**APZ42_012906 RNA helicase, Daphnia magna**

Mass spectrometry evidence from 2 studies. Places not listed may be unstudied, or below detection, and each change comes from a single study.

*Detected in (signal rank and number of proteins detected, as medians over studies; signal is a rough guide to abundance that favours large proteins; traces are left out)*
• whole organism: no. 440 of 2300 (1 study)
• whole body: no. 1200 of 4400 (1 study)
• gut: no. 2000 of 5000 (1 study)